**MRRF (Ribosome-recycling factor, mitochondrial) in Bos taurus [Q0VCQ4]**

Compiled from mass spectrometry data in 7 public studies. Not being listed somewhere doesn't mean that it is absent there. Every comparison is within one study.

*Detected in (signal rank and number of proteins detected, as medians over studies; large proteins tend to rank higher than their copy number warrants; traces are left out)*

myoblasts	no. 650 of 4800 (1 study)
4-6 cell embryo	no. 420 of 1600 (1 study)
8-12 cell embryo	no. 610 of 1600 (1 study)
embryo	no. 760 of 1700 (1 study)
blastocyst	no. 850 of 2000 (1 study)
testis	no. 1700 of 4400 (1 study)
sperm	no. 1400 of 2500 (1 study)
kidney	no. 3500 of 5200 (1 study)

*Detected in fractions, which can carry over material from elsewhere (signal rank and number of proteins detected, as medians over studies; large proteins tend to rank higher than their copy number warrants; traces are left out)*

heart, mitochondria	no. 800 of 3500 (1 study)